Title: Protein abundance in human GAMG glioblastoma cells (1 to 387 of 6588)

GAMG is a human glioblastoma cell line. Cells were cultured in DMEM with fetal bovine serum, collected subconfluent and lysed whole in hot SDS buffer, then analysed by label-free shotgun proteomics in a comparison of eleven common human cell lines.

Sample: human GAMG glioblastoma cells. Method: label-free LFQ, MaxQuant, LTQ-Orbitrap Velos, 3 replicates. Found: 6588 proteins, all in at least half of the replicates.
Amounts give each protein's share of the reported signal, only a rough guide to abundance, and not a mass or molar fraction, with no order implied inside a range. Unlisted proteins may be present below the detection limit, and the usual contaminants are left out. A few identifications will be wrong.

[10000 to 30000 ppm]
- Neuroblast differentiation-associated protein AHNAK (AHNAK)
- Elongation factor 1-alpha 1 (EEF1A1)
- Filamin-A (FLNA)
- Myosin-9 (MYH9)

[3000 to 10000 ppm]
- Alpha-actinin-4 (ACTN4)
- Clathrin heavy chain 1 (CLTC)
- Cytoplasmic dynein 1 heavy chain 1 (DYNC1H1)
- Elongation factor 2 (EEF2)
- Fatty acid synthase (FASN)
- Filamin-B (FLNB)
- Histone H2B type 1-C/E/F/G/I (H2BC4/H2BC14)
- Heat shock protein HSP 90-beta (HSP90AB1/HSP90AB3P)
- Heat shock cognate 71 kDa protein (HSPA8)
- Ras GTPase-activating-like protein IQGAP1 (IQGAP1)
- Malate dehydrogenase, mitochondrial (MDH2)
- Pyruvate kinase PKM (PKM)
- Plectin (PLEC)
- Tubulin beta-4B chain (TUBB4B)
- Transitional endoplasmic reticulum ATPase (VCP)
- Vimentin (VIM)

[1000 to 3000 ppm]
- Acetyl-CoA acetyltransferase, mitochondrial (ACAT1)
- Acetyl-CoA acetyltransferase, cytosolic (ACAT2)
- Aconitate hydratase, mitochondrial (ACO2)
- Alpha-actinin-1 (ACTN1)
- Aldo-keto reductase family 1 member B1 (AKR1B1)
- Fructose-bisphosphate aldolase A (ALDOA)
- Annexin A1 (ANXA1)
- Annexin A2 (ANXA2/ANXA2P2)
- Annexin A5 (ANXA5)
- Annexin A6, isoform CRA_c (ANXA6)
- AP-2 complex subunit beta (AP2B1)
- ADP-ribosylation factor 1 (ARF1)
- ATP synthase F(1) complex subunit alpha, mitochondrial (ATP5F1A)
- ATP synthase F(1) complex subunit beta, mitochondrial (ATP5F1B)
- Calcyclin-binding protein (CACYBP)
- cDNA FLJ75174, highly similar to Homo sapiens calmodulin 1 (phosphorylase kinase, delta), mRNA (CALM)
- Calreticulin (CALR)
- Cullin-associated NEDD8-dissociated protein 1 (CAND1)
- Calnexin (CANX)
- Adenylyl cyclase-associated protein 1 (CAP1)
- F-actin-capping protein subunit beta (CAPZB)
- T-complex protein 1 subunit beta (CCT2)
- T-complex protein 1 subunit gamma (CCT3)
- T-complex protein 1 subunit delta (CCT4)
- T-complex protein 1 subunit epsilon (CCT5)
- T-complex protein 1 subunit eta (CCT7)
- Cofilin-1 (CFL1)
- Chloride intracellular channel protein 1 (CLIC1)
- Coatomer subunit alpha (COPA)
- ATP-dependent RNA helicase DDX3X (DDX3X)
- Destrin (DSTN)
- Enoyl-CoA hydratase, mitochondrial (ECHS1)
- Elongation factor 1-gamma (EEF1G)
- EH domain-containing protein 2 (EHD2)
- Eukaryotic translation initiation factor 3 subunit A (EIF3A)
- Eukaryotic initiation factor 4A-I (EIF4A1)
- Eukaryotic translation initiation factor 4 gamma 1 (EIF4G1)
- Alpha-enolase (ENO1)
- Extended synaptotagmin-1 (ESYT1)
- Filamin-C (FLNC)
- Glucose-6-phosphate 1-dehydrogenase (G6PD)
- Neutral alpha-glucosidase AB (GANAB)
- Glyceraldehyde-3-phosphate dehydrogenase (GAPDH)
- Stalled ribosome sensor GCN1 (GCN1)
- Golgi apparatus protein 1 (GLG1)
- Guanine nucleotide-binding protein G(i) subunit alpha-2 (GNAI2)
- Glucose-6-phosphate isomerase (GPI)
- Glutathione S-transferase P (GSTP1)
- Histone H2B type 2-E (H2BC21)
- Histone H4 (H4C1)
- HLA class I histocompatibility antigen, A alpha chain (HLA-A)
- Heterogeneous nuclear ribonucleoprotein A1 (HNRNPA1)
- Heterogeneous nuclear ribonucleoproteins A2/B1 (HNRNPA2B1)
- Heterogeneous nuclear ribonucleoprotein H (HNRNPH1)
- Heterogeneous nuclear ribonucleoprotein K (HNRNPK)
- Heterogeneous nuclear ribonucleoprotein U (HNRNPU)
- Heterogeneous nuclear ribonucleoprotein U-like protein 2 (HNRNPUL2)
- Heat shock protein HSP 90-alpha (HSP90AA1)
- Endoplasmin (HSP90B1)
- Heat shock 70 kDa protein 1/2 (HSPA1)
- Heat shock 70 kDa protein 4 (HSPA4)
- Endoplasmic reticulum chaperone BiP (HSPA5)
- Stress-70 protein, mitochondrial (HSPA9)
- Heat shock protein beta-1 (HSPB1)
- 60 kDa heat shock protein, mitochondrial (HSPD1)
- E3 ubiquitin-protein ligase HUWE1 (HUWE1)
- Hypoxia up-regulated protein 1 (HYOU1)
- Importin subunit beta-1 (KPNB1)
- L-lactate dehydrogenase A chain (LDHA)
- L-lactate dehydrogenase B chain (LDHB)
- Galectin-1 (LGALS1)
- Prelamin-A/C (LMNA)
- Lamin-B1 (LMNB1)
- Leucine-rich PPR motif-containing protein, mitochondrial (LRPPRC)
- Microtubule-actin cross-linking factor 1, isoforms 1/2/3/4/5 (MACF1)
- Microtubule-associated protein 1B (MAP1B)
- Putative uncharacterized protein MATR3 (MATR3)
- Moesin (MSN)
- Major vault protein (MVP)
- Myosin light polypeptide 6 (MYL6)
- Myoferlin (MYOF)
- Nucleolin (NCL)
- Nucleoside diphosphate kinase B (NME2)
- Puromycin-sensitive aminopeptidase (NPEPPS)
- Nucleophosmin (NPM1)
- Protein disulfide-isomerase (P4HB)
- Polyadenylate-binding protein 1 (PABPC1/PABPC3)
- Protein disulfide-isomerase A3 (PDIA3)
- Protein disulfide-isomerase A4 (PDIA4)
- Phosphoglycerate mutase 1 (PGAM1)
- Phosphoglycerate kinase 1 (PGK1)
- Peptidyl-prolyl cis-trans isomerase A (PPIA)
- Serine/threonine-protein phosphatase PP1-alpha catalytic subunit (PPP1CA)
- Serine/threonine-protein phosphatase 2A 65 kDa regulatory subunit A alpha isoform (PPP2R1A)
- Peroxiredoxin-1 (PRDX1)
- DNA-dependent protein kinase catalytic subunit (PRKDC)
- Pre-mRNA-processing-splicing factor 8 (PRPF8)
- 26S proteasome non-ATPase regulatory subunit 2 (PSMD2)
- Glycogen phosphorylase, brain form (PYGB)
- Small ribosomal subunit protein RACK1 (RACK1)
- GTP-binding nuclear protein Ran (RAN)
- Arginine--tRNA ligase, cytoplasmic (RARS1)
- Large ribosomal subunit protein uL3 (RPL3)
- Large ribosomal subunit protein uL4 (RPL4)
- Large ribosomal subunit protein uL18 (RPL5)
- Dolichyl-diphosphooligosaccharide--protein glycosyltransferase subunit 1 (RPN1)
- Dolichyl-diphosphooligosaccharide--protein glycosyltransferase subunit 2 (RPN2)
- Small ribosomal subunit protein uS5 (RPS2)
- Ubiquitin-ribosomal protein eS31 fusion protein (RPS27A)
- Small ribosomal subunit protein uS3 (RPS3)
- Small ribosomal subunit protein eS1 (RPS3A)
- Small ribosomal subunit protein eS4, X isoform (RPS4X)
- Small ribosomal subunit protein eS7 (RPS7)
- Small ribosomal subunit protein eS8 (RPS8)
- Small ribosomal subunit protein uS4 (RPS9)
- Ribosome-binding protein 1 (RRBP1)
- Solute carrier family 25 member 3 (SLC25A3)
- ADP/ATP translocase 3 (SLC25A6)
- Amino acid transporter heavy chain SLC3A2 (SLC3A2)
- Staphylococcal nuclease domain-containing protein 1 (SND1)
- U5 small nuclear ribonucleoprotein 200 kDa helicase (SNRNP200)
- Spectrin alpha chain, non-erythrocytic 1 (SPTAN1)
- Spectrin beta chain, non-erythrocytic 1 (SPTBN1)
- Lupus La protein (SSB)
- Stress-induced-phosphoprotein 1 (STIP1)
- Heterogeneous nuclear ribonucleoprotein Q (SYNCRIP)
- Transgelin-2 (TAGLN2)
- Threonine--tRNA ligase 1, cytoplasmic (TARS1)
- T-complex protein 1 subunit alpha (TCP1)
- Transketolase (TKT)
- Talin-1 (TLN1)
- Triosephosphate isomerase (TPI1)
- Tubulin beta chain (TUBB)
- Elongation factor Tu, mitochondrial (TUFM)
- Thioredoxin (TXN)
- Ubiquitin-like modifier-activating enzyme 1 (UBA1)
- Non-selective voltage-gated ion channel VDAC2 (VDAC2)
- WD repeat-containing protein 1 (WDR1)
- X-ray repair cross-complementing protein 6 (XRCC6)
- Tyrosine--tRNA ligase, cytoplasmic (YARS1)
- 14-3-3 protein beta/alpha (YWHAB)
- 14-3-3 protein theta (YWHAQ)

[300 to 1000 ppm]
- Alanine--tRNA ligase, cytoplasmic (AARS1)
- ATP-citrate synthase (ACLY)
- Long-chain-fatty-acid--CoA ligase 4 (ACSL4)
- Actin-related protein 2 (ACTR2)
- Actin-related protein 3 (ACTR3)
- Alcohol dehydrogenase class-3 (ADH5)
- Protein AHNAK2 (AHNAK2)
- Apoptosis-inducing factor 1, mitochondrial (AIFM1)
- Adenylate kinase isoenzyme 1 (AK1)
- Delta-1-pyrroline-5-carboxylate synthase (ALDH18A1)
- Aldehyde dehydrogenase X, mitochondrial (ALDH1B1)
- Acidic leucine-rich nuclear phosphoprotein 32 family member B (ANP32B)
- DNA repair nuclease/redox regulator APEX1 (APEX1)
- Adipocyte plasma membrane-associated protein (APMAP)
- Rho GDP-dissociation inhibitor 1 (ARHGDIA)
- Actin-related protein 2/3 complex subunit 2 (ARPC2)
- ATPase family AAA domain-containing protein 3A (ATAD3A)
- Atlastin-3 (ATL3)
- Sodium/potassium-transporting ATPase subunit alpha-1 (ATP1A1)
- Sodium/potassium-transporting ATPase subunit beta-3 (ATP1B3)
- Sarcoplasmic/endoplasmic reticulum calcium ATPase 2 (ATP2A2)
- ATP synthase peripheral stalk subunit OSCP, mitochondrial (ATP5PO)
- Beta-2-microglobulin (B2M)
- Barrier-to-autointegration factor (BANF1)
- Complement component 1 Q subcomponent-binding protein, mitochondrial (C1QBP)
- Caldesmon (CALD1)
- Calumenin (CALU)
- Calpain-1 catalytic subunit (CAPN1)
- Calpain-2 catalytic subunit (CAPN2)
- F-actin-capping protein subunit alpha-1 (CAPZA1)
- T-complex protein 1 subunit zeta (CCT6A)
- T-complex protein 1 subunit theta (CCT8)
- Cytoskeleton-associated protein 4 (CKAP4)
- Chloride intracellular channel protein 4 (CLIC4)
- Calponin-3 (CNN3)
- Collagen alpha-3(VI) chain (COL6A3)
- Coatomer subunit beta' (COPB2)
- Exportin-2 (CSE1L)
- Catenin alpha-1 (CTNNA1)
- Cullin-4B (CUL4B)
- Cytoplasmic FMR1-interacting protein 1 (CYFIP1)
- Aspartate--tRNA ligase, cytoplasmic (DARS1)
- DNA damage-binding protein 1 (DDB1)
- Dolichyl-diphosphooligosaccharide--protein glycosyltransferase 48 kDa subunit (DDOST)
- ATP-dependent RNA helicase DDX1 (DDX1)
- Probable ATP-dependent RNA helicase DDX17 (DDX17)
- ATP-dependent RNA helicase DDX39A (DDX39A)
- Spliceosome RNA helicase DDX39B (DDX39B)
- Probable ATP-dependent RNA helicase DDX5 (DDX5)
- ATP-dependent RNA helicase DHX15 (DHX15)
- Dihydrolipoyl dehydrogenase, mitochondrial (DLD)
- Dihydropyrimidinase-related protein 2 (DPYSL2)
- Dihydropyrimidinase-related protein 3 (DPYSL3)
- Elongation factor 1-alpha 2 (EEF1A2)
- Elongation factor 1-delta (EEF1D)
- 116 kDa U5 small nuclear ribonucleoprotein component (EFTUD2)
- EH domain-containing protein 1 (EHD1)
- Eukaryotic translation initiation factor 3 subunit B (EIF3B)
- Eukaryotic translation initiation factor 3 subunit M (EIF3M)
- Eukaryotic translation initiation factor 5A-1 (EIF5A/EIF5AL1)
- Eukaryotic translation initiation factor 6 (EIF6)
- Ephrin type-A receptor 2 (EPHA2)
- Bifunctional glutamate/proline--tRNA ligase (EPRS1)
- Endoplasmic reticulum aminopeptidase 2 (ERAP2)
- ERO1-like protein alpha (ERO1A)
- Endoplasmic reticulum resident protein 29 (ERP29)
- Eukaryotic peptide chain release factor subunit 1 (ETF1)
- Ezrin (EZR)
- Acyl-CoA 6-desaturase (FADS2)
- Squalene synthase (FDFT1)
- Peptidyl-prolyl cis-trans isomerase FKBP3 (FKBP3)
- Peptidyl-prolyl cis-trans isomerase FKBP4 (FKBP4)
- Protein flightless-1 homolog (FLII)
- Uncharacterized protein GARS (GARS)
- Trifunctional purine biosynthetic protein adenosine-3 (GART)
- Rab GDP dissociation inhibitor alpha (GDI1)
- Rab GDP dissociation inhibitor beta (GDI2)
- Glutamate dehydrogenase 1, mitochondrial (GLUD1)
- Guanine nucleotide-binding protein G(I)/G(S)/G(T) subunit beta-1 (GNB1)
- Gelsolin (GSN)
- Glutathione S-transferase kappa 1 (GSTK1)
- Glutathione S-transferase Mu 3 (GSTM3)
- Glutathione S-transferase omega-1 (GSTO1)
- Histone H1.2 (H1-2)
- Histone H1.5 (H1-5)
- Histone H2A type 1 (H2AC11/H2AC18/H2AC20/…)
- Trifunctional enzyme subunit alpha, mitochondrial (HADHA)
- Histidine--tRNA ligase, cytoplasmic (HARS1)
- Vigilin (HDLBP)
- Adenosine 5'-monophosphoramidase HINT1 (HINT1)
- Hexokinase-1 (HK1)
- High mobility group protein B1 (HMGB1/HMGB1P1)
- Hydroxymethylglutaryl-CoA synthase, cytoplasmic (HMGCS1)
- Heterogeneous nuclear ribonucleoprotein A3 (HNRNPA3)
- Heterogeneous nuclear ribonucleoproteins C1/C2 (HNRNPC)
- Heterogeneous nuclear ribonucleoprotein D-like (HNRNPDL)
- Heterogeneous nuclear ribonucleoprotein F (HNRNPF)
- Heterogeneous nuclear ribonucleoprotein H2 (HNRNPH2)
- Heterogeneous nuclear ribonucleoprotein L (HNRNPL)
- Heterogeneous nuclear ribonucleoprotein M (HNRNPM)
- Heterogeneous nuclear ribonucleoprotein R (HNRNPR)
- 3-hydroxyacyl-CoA dehydrogenase type-2 (HSD17B10)
- Heat shock protein 105 kDa (HSPH1)
- Isocitrate dehydrogenase [NADP], mitochondrial (IDH2)
- Gamma-interferon-inducible protein 16 (IFI16)
- Interleukin enhancer-binding factor 2 (ILF2)
- Interleukin enhancer-binding factor 3 (ILF3)
- Importin-5 (IPO5)
- Neural cell adhesion molecule L1 (L1CAM)
- Cytosol aminopeptidase (LAP3)
- LIM domain and actin-binding protein 1 (LIMA1)
- Leucine-rich repeat-containing protein 59 (LRRC59)
- Lanosterol synthase (LSS)
- Leukotriene A-4 hydrolase (LTA4H)
- Core histone macro-H2A.1 (MACROH2A1)
- Microtubule-associated protein 4 (MAP4)
- Methionine--tRNA ligase, cytoplasmic (MARS1)
- Cytochrome c oxidase subunit 2 (MT-CO2)
- S-methyl-5'-thioadenosine phosphorylase (MTAP)
- C-1-tetrahydrofolate synthase, cytoplasmic (MTHFD1)
- Myosin-10 (MYH10)
- Myosin regulatory light chain 12B (MYL12B/MYL12A)
- Myosin light chain kinase, smooth muscle (MYLK)
- Unconventional myosin-Ic (MYO1C)
- Nicotinamide phosphoribosyltransferase (NAMPT)
- N-acetylneuraminate-9-phosphate synthase (NANS)
- Protein Niban 2 (NIBAN2)
- Non-POU domain-containing octamer-binding protein (NONO)
- Nucleolar protein 56 (NOP56)
- Vesicle-fusing ATPase (NSF)
- Nuclear migration protein nudC (NUDC)
- Obg-like ATPase 1 (OLA1)
- Prolyl 4-hydroxylase subunit alpha-2 (P4HA2)
- Proliferation-associated protein 2G4 (PA2G4)
- Parkinson disease protein 7 (PARK7)
- Poly [ADP-ribose] polymerase 1 (PARP1)
- Poly(rC)-binding protein 2 (PCBP2)
- Protein disulfide-isomerase A6 (PDIA6)
- Phosphatidylethanolamine-binding protein 1 (PEBP1)
- ATP-dependent 6-phosphofructokinase, platelet type (PFKP)
- Profilin-1 (PFN1)
- 6-phosphogluconate dehydrogenase, decarboxylating (PGD)
- Phosphoglucomutase-1 (PGM1)
- Prohibitin 1 (PHB1)
- Prohibitin-2 (PHB2)
- Plastin-3 (PLS3)
- NADPH--cytochrome P450 reductase (POR)
- Inorganic pyrophosphatase (PPA1)
- Peptidyl-prolyl cis-trans isomerase B (PPIB)
- Serine/threonine-protein phosphatase 2A catalytic subunit beta isoform (PPP2CB)
- Peroxiredoxin-5, mitochondrial (PRDX5)
- Peroxiredoxin-6 (PRDX6)
- cAMP-dependent protein kinase type I-alpha regulatory subunit (PRKAR1A)
- Glucosidase 2 subunit beta (PRKCSH)
- Protein arginine N-methyltransferase 5 (PRMT5)
- Proteasome subunit alpha type-6 (PSMA6)
- Proteasome subunit alpha type-7 (PSMA7)
- 26S proteasome regulatory subunit 7 (PSMC2)
- 26S proteasome non-ATPase regulatory subunit 1 (PSMD1)
- 26S proteasome non-ATPase regulatory subunit 11 (PSMD11)
- 26S proteasome non-ATPase regulatory subunit 13 (PSMD13)
- 26S proteasome non-ATPase regulatory subunit 3 (PSMD3)
- 26S proteasome non-ATPase regulatory subunit 6 (PSMD6)
- 26S proteasome non-ATPase regulatory subunit 8 (PSMD8)
- Proteasome activator complex subunit 1 (PSME1)
- Polypyrimidine tract-binding protein 1 (PTBP1)
- Prostaglandin E synthase 3 (PTGES3)
- Glycogen phosphorylase, liver form (PYGL)
- Ras-related protein Rab-1A (RAB1A)
- UV excision repair protein RAD23 homolog B (RAD23B)
- Ras-related protein Rap-1b (RAP1B/RAP1BL)
- Reticulocalbin-1 (RCN1)
- ATP-dependent DNA helicase Q1 (RECQL)
- Large ribosomal subunit protein uL1 (RPL10A)
- Large ribosomal subunit protein uL5 (RPL11)
- Large ribosomal subunit protein uL13 (RPL13A)
- Large ribosomal subunit protein eL15 (RPL15)
- Large ribosomal subunit protein uL23 (RPL23A)
- Large ribosomal subunit protein eL30 (RPL30)
- Large ribosomal subunit protein eL6 (RPL6)
- Large ribosomal subunit protein uL30 (RPL7)
- Large ribosomal subunit protein uL10 (RPLP0/RPLP0P6)
- Large ribosomal subunit protein P1 (RPLP1)
- Large ribosomal subunit protein P2 (RPLP2)
- Small ribosomal subunit protein uS17 (RPS11)
- Small ribosomal subunit protein uS15 (RPS13)
- Small ribosomal subunit protein uS7 (RPS5)
- Small ribosomal subunit protein uS2 (RPSA)
- RNA-splicing ligase RtcB homolog (RTCB)
- Protein S100-A10 (S100A10)
- Protein S100-A6 (S100A6)
- Serine--tRNA ligase, cytoplasmic (SARS1)
- Septin-2 (SEPTIN2)
- Septin-7 (SEPTIN7)
- Protein SET (SET)
- Splicing factor 3A subunit 1 (SF3A1)
- Splicing factor 3B subunit 1 (SF3B1)
- Splicing factor, proline- and glutamine-rich (SFPQ)
- Spermine synthase (SMS)
- Stomatin-like protein 2, mitochondrial (STOML2)
- Serine-threonine kinase receptor-associated protein (STRAP)
- Dolichyl-diphosphooligosaccharide--protein glycosyltransferase subunit STT3A (STT3A)
- Activated RNA polymerase II transcriptional coactivator p15 (SUB1)
- Transaldolase (TALDO1)
- Transferrin receptor protein 1 (TFRC)
- Thymosin beta-4 (TMSB4X)
- Transportin-1 (TNPO1)
- Tropomyosin beta chain (TPM2)
- Tropomyosin alpha-4 chain (TPM4)
- Tubulin beta-8 chain (TUBB8/TUBB8B)
- Thioredoxin domain-containing protein 5 (TXNDC5)
- UDP-N-acetylhexosamine pyrophosphorylase (UAP1)
- Ubiquitin-conjugating enzyme E2 L3 (UBE2L3)
- Ubiquitin-conjugating enzyme E2 N (UBE2N/UBE2NL)
- Cytochrome b-c1 complex subunit 2, mitochondrial (UQCRC2)
- Ubiquitin carboxyl-terminal hydrolase 14 (USP14)
- Ubiquitin carboxyl-terminal hydrolase 5 (USP5)
- Ubiquitin carboxyl-terminal hydrolase 9X (USP9X)
- Vesicle-associated membrane protein-associated protein A (VAPA)
- Valine--tRNA ligase (VARS1)
- Vinculin (VCL)
- Non-selective voltage-gated ion channel VDAC1 (VDAC1)
- Vacuolar protein sorting-associated protein 35 (VPS35)
- Exportin-1 (XPO1)
- 14-3-3 protein epsilon (YWHAE)

The top of the list is dominated by cytoskeletal and adhesion proteins, including filamin A, non-muscle myosin-9, vimentin and several annexins, typical of a mesenchymal-like glioma line. Because summed peptide intensity favours long proteins, giants such as AHNAK and plectin rank higher than their copy numbers alone would suggest.